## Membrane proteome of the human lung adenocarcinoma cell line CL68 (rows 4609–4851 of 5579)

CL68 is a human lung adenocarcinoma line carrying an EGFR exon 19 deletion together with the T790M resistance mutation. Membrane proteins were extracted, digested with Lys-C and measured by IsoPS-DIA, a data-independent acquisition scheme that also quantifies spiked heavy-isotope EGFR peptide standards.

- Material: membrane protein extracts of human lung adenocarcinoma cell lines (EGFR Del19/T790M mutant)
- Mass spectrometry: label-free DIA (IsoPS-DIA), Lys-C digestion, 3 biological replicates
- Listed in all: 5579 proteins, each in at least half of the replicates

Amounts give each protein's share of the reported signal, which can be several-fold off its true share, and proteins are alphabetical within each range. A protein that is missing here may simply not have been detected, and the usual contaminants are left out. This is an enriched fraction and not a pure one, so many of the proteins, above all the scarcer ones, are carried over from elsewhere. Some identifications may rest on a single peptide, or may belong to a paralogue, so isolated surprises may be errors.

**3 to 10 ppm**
Gene	Protein id	Protein
AASDHPPT	Q9NRN7	L-aminoadipate-semialdehyde dehydrogenase-phosphopantetheinyl transferase
ABCD2	Q9UBJ2	ATP-binding cassette sub-family D member 2
ABHD17B	Q5VST6	Alpha/beta hydrolase domain-containing protein 17B
ABR	Q12979	Active breakpoint cluster region-related protein
ACE2	Q9BYF1	Angiotensin-converting enzyme 2
ADAM8	P78325	Disintegrin and metalloproteinase domain-containing protein 8
AGAP3	Q96P47	Arf-GAP with GTPase, ANK repeat and PH domain-containing protein 3
AGFG1	P52594	Arf-GAP domain and FG repeat-containing protein 1
AKAP9	Q99996	A-kinase anchor protein 9
ALAS1	P13196	5-aminolevulinate synthase, non-specific, mitochondrial
ALS2	Q96Q42	Alsin
ANAPC4	Q9UJX5	Anaphase-promoting complex subunit 4
AP3S1	Q92572	AP-3 complex subunit sigma-1
AP5M1	Q9H0R1	AP-5 complex subunit mu-1
APRT	P07741	Adenine phosphoribosyltransferase
ARHGAP39	Q9C0H5	Rho GTPase-activating protein 39
ARHGEF1	Q92888	Rho guanine nucleotide exchange factor 1
ARHGEF12	Q9NZN5	Rho guanine nucleotide exchange factor 12
ARHGEF28	Q8N1W1	Rho guanine nucleotide exchange factor 28
ARID2	Q68CP9	AT-rich interactive domain-containing protein 2
ARL6IP4	Q66PJ3	ADP-ribosylation factor-like protein 6-interacting protein 4
B4GALT6	Q9UBX8	Beta-1,4-galactosyltransferase 6
BAG3	O95817	BAG family molecular chaperone regulator 3
BAZ2A	Q9UIF9	Bromodomain adjacent to zinc finger domain protein 2A
BDH2	Q9BUT1	Dehydrogenase/reductase SDR family member 6
BFAR	Q9NZS9	Bifunctional apoptosis regulator
BOK	Q9UMX3	Bcl-2-related ovarian killer protein
BSDC1	Q9NW68	BSD domain-containing protein 1
BTBD9	Q96Q07	BTB/POZ domain-containing protein 9
C11orf98	E9PRG8	Uncharacterized protein C11orf98
CABLES2	Q9BTV7	CDK5 and ABL1 enzyme substrate 2
CACTIN	Q8WUQ7	Splicing factor Cactin
CALD1	Q05682	Caldesmon
CCDC171	Q6TFL3	Coiled-coil domain-containing protein 171
CCDC88A	Q3V6T2	Girdin
CDH26	Q8IXH8	Cadherin-like protein 26
CDK12	Q9NYV4	Cyclin-dependent kinase 12
CENPV	Q7Z7K6	Centromere protein V
CERT1	Q9Y5P4	Ceramide transfer protein
CHD1L	Q86WJ1	Chromodomain-helicase-DNA-binding protein 1-like
CHST11	Q9NPF2	Carbohydrate sulfotransferase 11
CMPK1	P30085	UMP-CMP kinase
CNDP2	Q96KP4	Cytosolic non-specific dipeptidase
COMMD2	Q86X83	COMM domain-containing protein 2
COQ10B	Q9H8M1	Coenzyme Q-binding protein COQ10 homolog B, mitochondrial
CRAT	P43155	Carnitine O-acetyltransferase
CRYZ	Q08257	Quinone oxidoreductase
CSNK1E	P49674	Casein kinase I isoform epsilon
CTTNBP2	Q8WZ74	Cortactin-binding protein 2
CWF19L1	Q69YN2	CWF19-like protein 1
D2HGDH	Q8N465	D-2-hydroxyglutarate dehydrogenase, mitochondrial
DCLK1	O15075	Serine/threonine-protein kinase DCLK1
DGAT1	O75907	Diacylglycerol O-acyltransferase 1
DHTKD1	Q96HY7	2-oxoadipate dehydrogenase complex component E1
DHX16	O60231	Pre-mRNA-splicing factor ATP-dependent RNA helicase DHX16
DHX8	Q14562	ATP-dependent RNA helicase DHX8
DNAJC7	Q99615	DnaJ homolog subfamily C member 7
DNPEP	Q9ULA0	Aspartyl aminopeptidase
DOCK1	Q14185	Dedicator of cytokinesis protein 1
DOLK	Q9UPQ8	Dolichol kinase
DOLPP1	Q86YN1	Dolichyldiphosphatase 1
DPYSL2	Q16555	Dihydropyrimidinase-related protein 2
DTX4	Q9Y2E6	E3 ubiquitin-protein ligase DTX4
DYNC2H1	Q8NCM8	Cytoplasmic dynein 2 heavy chain 1
EHD2	Q9NZN4	EH domain-containing protein 2
EML2	O95834	Echinoderm microtubule-associated protein-like 2
EPG5	Q9HCE0	Ectopic P granules protein 5 homolog
EPHA3	P29320	Ephrin type-A receptor 3
ESF1	Q9H501	ESF1 homolog
ETNK1	Q9HBU6	Ethanolamine kinase 1
EXT1	Q16394	Exostosin-1
EXTL2	Q9UBQ6	Exostosin-like 2
FAHD2B/FAHD2A	Q6P2I3	Oxaloacetate tautomerase FAHD2B, mitochondrial
FAM120C	Q9NX05	Constitutive coactivator of PPAR-gamma-like protein 2
FAM171B	Q6P995	Protein FAM171B
FAM50A	Q14320	Protein FAM50A
FHIP2A	Q5W0V3	FHF complex subunit HOOK interacting protein 2A
G3BP1	Q13283	Ras GTPase-activating protein-binding protein 1
GAPVD1	Q14C86	GTPase-activating protein and VPS9 domain-containing protein 1
GGCT	O75223	Gamma-glutamylcyclotransferase
GLRB	P48167	Glycine receptor subunit beta
GLTP	Q9NZD2	Glycolipid transfer protein
GNPDA1	P46926	Glucosamine-6-phosphate deaminase 1
GNPTAB	Q3T906	N-acetylglucosamine-1-phosphotransferase subunits alpha/beta
GPRIN1	Q7Z2K8	G protein-regulated inducer of neurite outgrowth 1
HACD1	B0YJ81	Very-long-chain (3R)-3-hydroxyacyl-CoA dehydratase 1
HAUS2	Q9NVX0	HAUS augmin-like complex subunit 2
HDAC2	Q92769	Histone deacetylase 2
HECTD4	Q9Y4D8	Probable E3 ubiquitin-protein ligase HECTD4
HERC2	O95714	E3 ubiquitin-protein ligase HERC2
HERC4	Q5GLZ8	Probable E3 ubiquitin-protein ligase HERC4
HINT1	P49773	Adenosine 5'-monophosphoramidase HINT1
HKDC1	Q2TB90	Hexokinase HKDC1
HMGA2	P52926	High mobility group protein HMGI-C
HMGB2	P26583	High mobility group protein B2
HTT	P42858	Huntingtin
IFNGR2	P38484	Interferon gamma receptor 2
IFRD1	O00458	Interferon-related developmental regulator 1
INPP4B	O15327	Inositol polyphosphate 4-phosphatase type II
INSIG2	Q9Y5U4	Insulin-induced gene 2 protein
INTS9	Q9NV88	Integrator complex subunit 9
ISOC1	Q96CN7	Isochorismatase domain-containing protein 1
KDF1	Q8NAX2	Keratinocyte differentiation factor 1
KIAA1549	Q9HCM3	UPF0606 protein KIAA1549
KIF16B	Q96L93	Kinesin-like protein KIF16B
KIF26B	Q2KJY2	Kinesin-like protein KIF26B
KPNA1	P52294	Importin subunit alpha-5
KPNA6	O60684	Importin subunit alpha-7
KRIT1	O00522	Krev interaction trapped protein 1
KYAT3	Q6YP21	Kynurenine--oxoglutarate transaminase 3
LRP10	Q7Z4F1	Low-density lipoprotein receptor-related protein 10
LRP12	Q9Y561	Low-density lipoprotein receptor-related protein 12
LRWD1	Q9UFC0	Leucine-rich repeat and WD repeat-containing protein 1
MAD2L1	Q13257	Mitotic spindle assembly checkpoint protein MAD2A
MAP3K4	Q9Y6R4	Mitogen-activated protein kinase kinase kinase 4
MAPK14	Q16539	Mitogen-activated protein kinase 14
MAPKAPK2	P49137	MAP kinase-activated protein kinase 2
MARF1	Q9Y4F3	Meiosis regulator and mRNA stability factor 1
METTL1	Q9UBP6	tRNA (guanine-N(7)-)-methyltransferase
METTL13	Q8N6R0	eEF1A lysine and N-terminal methyltransferase
MGME1	Q9BQP7	Mitochondrial genome maintenance exonuclease 1
MOSPD1	Q9UJG1	Motile sperm domain-containing protein 1
MOSPD3	O75425	Motile sperm domain-containing protein 3
MPRIP	Q6WCQ1	Myosin phosphatase Rho-interacting protein
MRRF	Q96E11	Ribosome-recycling factor, mitochondrial
NAA10	P41227	N-alpha-acetyltransferase 10
NAA40	Q86UY6	N-alpha-acetyltransferase 40
NCOR2	Q9Y618	Nuclear receptor corepressor 2
NDC80	O14777	Kinetochore protein NDC80 homolog
NEK7	Q8TDX7	Serine/threonine-protein kinase Nek7
NEO1	Q92859	Neogenin
NETO2	Q8NC67	Neuropilin and tolloid-like protein 2
NFKB1	P19838	Nuclear factor NF-kappa-B p105 subunit
NIPSNAP3A	Q9UFN0	Protein NipSnap homolog 3A
NOL9	Q5SY16	Polynucleotide 5'-hydroxyl-kinase NOL9
NOLC1	Q14978	Nucleolar and coiled-body phosphoprotein 1
NOM1	Q5C9Z4	Nucleolar MIF4G domain-containing protein 1
NOS1AP	O75052	Carboxyl-terminal PDZ ligand of neuronal nitric oxide synthase protein
NUP54	Q7Z3B4	Nucleoporin p54
NXPE3	Q969Y0	NXPE family member 3
OAS2	P29728	2'-5'-oligoadenylate synthase 2
OGA	O60502	Protein O-GlcNAcase
ORC5	O43913	Origin recognition complex subunit 5
OSBP2	Q969R2	Oxysterol-binding protein 2
OSBPL1A	Q9BXW6	Oxysterol-binding protein-related protein 1
OTUD7B	Q6GQQ9	OTU domain-containing protein 7B
P3H2	Q8IVL5	Prolyl 3-hydroxylase 2
PCDHA4	Q9UN74	Protocadherin alpha-4
PHF14	O94880	PHD finger protein 14
PLCD1	P51178	1-phosphatidylinositol 4,5-bisphosphate phosphodiesterase delta-1
PLEKHO2	Q8TD55	Pleckstrin homology domain-containing family O member 2
PLEKHS1	Q5SXH7	Pleckstrin homology domain-containing family S member 1
PMFBP1	Q8TBY8	Polyamine-modulated factor 1-binding protein 1
PML	P29590	Protein PML
PMM2	O15305	Phosphomannomutase 2
PNP	P00491	Purine nucleoside phosphorylase
PNPO	Q9NVS9	Pyridoxine-5'-phosphate oxidase
POFUT2	Q9Y2G5	GDP-fucose protein O-fucosyltransferase 2
PPIL3	Q9H2H8	Peptidyl-prolyl cis-trans isomerase-like 3
PPP2R2A	P63151	Serine/threonine-protein phosphatase 2A 55 kDa regulatory subunit B alpha isoform
PRKAG2	Q9UGJ0	5'-AMP-activated protein kinase subunit gamma-2
PRR11	Q96HE9	Proline-rich protein 11
PTPN12	Q05209	Tyrosine-protein phosphatase non-receptor type 12
PTPRU	Q92729	Receptor-type tyrosine-protein phosphatase U
PXN	P49023	Paxillin
RAC2	P15153	Ras-related C3 botulinum toxin substrate 2
RANBP3	Q9H6Z4	Ran-binding protein 3
RAPH1	Q70E73	Ras-associated and pleckstrin homology domains-containing protein 1
RASA1	P20936	Ras GTPase-activating protein 1
RELCH	Q9P260	RAB11-binding protein RELCH
RHBDL2	Q9NX52	Rhomboid-related protein 2
RIC8A	Q9NPQ8	Chaperone Ric-8A
RRAD	P55042	GTP-binding protein RAD
SARG	Q9BW04	Specifically androgen-regulated gene protein
SARM1	Q6SZW1	NAD(+) hydrolase SARM1
SARNP	P82979	SAP domain-containing ribonucleoprotein
SASS6	Q6UVJ0	Spindle assembly abnormal protein 6 homolog
SCRN1	Q12765	Secernin-1
SEC16A	O15027	Protein transport protein Sec16A
SEMA7A	O75326	Semaphorin-7A
SFN	P31947	14-3-3 protein sigma
SGSM3	Q96HU1	Small G protein signaling modulator 3
SHMT1	P34896	Serine hydroxymethyltransferase, cytosolic
SLC16A10	Q8TF71	Monocarboxylate transporter 10
SLC25A33	Q9BSK2	Solute carrier family 25 member 33
SLC25A37	Q9NYZ2	Mitoferrin-1
SLC39A14	Q15043	Metal cation symporter ZIP14
SLC45A4	Q5BKX6	Solute carrier family 45 member 4
SMG1	Q96Q15	Serine/threonine-protein kinase SMG1
SMU1	Q2TAY7	WD40 repeat-containing protein SMU1
SNW1	Q13573	SNW domain-containing protein 1
SNX33	Q8WV41	Sorting nexin-33
SPARC	P09486	SPARC
SPRY4	Q9C004	Protein sprouty homolog 4
SRM	P19623	Spermidine synthase
SSBP2/SSBP4/SSBP3	P81877	Single-stranded DNA-binding protein 2
STK11	Q15831	Serine/threonine-protein kinase STK11
STK38	Q15208	Serine/threonine-protein kinase 38
STOML1	Q9UBI4	Stomatin-like protein 1
STRBP	Q96SI9	Spermatid perinuclear RNA-binding protein
STUB1	Q9UNE7	E3 ubiquitin-protein ligase CHIP
SUSD5	O60279	Sushi domain-containing protein 5
SWAP70	Q9UH65	Switch-associated protein 70
TACC1	O75410	Transforming acidic coiled-coil-containing protein 1
TAFAZZIN	Q16635	Tafazzin
TBC1D9B	Q66K14	TBC1 domain family member 9B
TBCE	Q15813	Tubulin-specific chaperone E
TBK1	Q9UHD2	Serine/threonine-protein kinase TBK1
TIMM22	Q9Y584	Mitochondrial import inner membrane translocase subunit Tim22
TIMM9	Q9Y5J7	Mitochondrial import inner membrane translocase subunit Tim9
TIMP2	P16035	Metalloproteinase inhibitor 2
TLN2	Q9Y4G6	Talin-2
TLR5	O60602	Toll-like receptor 5
TMEM14DP/TMEM14B	A8MWL7	Transmembrane protein 14DP
TMEM250	H0YL14	Transmembrane protein 250
TMPRSS13	Q9BYE2	Transmembrane protease serine 13
TPD52L1	Q16890	Tumor protein D53
TRAPPC1	Q9Y5R8	Trafficking protein particle complex subunit 1
TRAPPC8	Q9Y2L5	Trafficking protein particle complex subunit 8
TRMT1L	Q7Z2T5	tRNA (guanine(27)-N(2))-dimethyltransferase
TRPC6	Q9Y210	Short transient receptor potential channel 6
TTC19	Q6DKK2	Tetratricopeptide repeat protein 19, mitochondrial
TTPAL	Q9BTX7	Alpha-tocopherol transfer protein-like
TUBGCP3	Q96CW5	Gamma-tubulin complex component 3
UBE2Z	Q9H832	Ubiquitin-conjugating enzyme E2 Z
UBR7	Q8N806	Putative E3 ubiquitin-protein ligase UBR7
URB1	O60287	Nucleolar pre-ribosomal-associated protein 1
USP34	Q70CQ2	Ubiquitin carboxyl-terminal hydrolase 34
USP47	Q96K76	Ubiquitin carboxyl-terminal hydrolase 47
USP8	P40818	Ubiquitin carboxyl-terminal hydrolase 8
UTP15	Q8TED0	U3 small nucleolar RNA-associated protein 15 homolog
UTP6	Q9NYH9	U3 small nucleolar RNA-associated protein 6 homolog
VAC14	Q08AM6	Protein VAC14 homolog
VPS50	Q96JG6	Syndetin
VWA1	Q6PCB0	von Willebrand factor A domain-containing protein 1
WBP2	Q969T9	WW domain-binding protein 2
WDR70	Q9NW82	WD repeat-containing protein 70
WDR75	Q8IWA0	WD repeat-containing protein 75
WRNIP1	Q96S55	ATPase WRNIP1
XAB2	Q9HCS7	Pre-mRNA-splicing factor SYF1
ZMYND8	Q9ULU4	MYND-type zinc finger-containing chromatin reader ZMYND8
ZNF185	O15231	Zinc finger protein 185
ZNF207	O43670	BUB3-interacting and GLEBS motif-containing protein ZNF207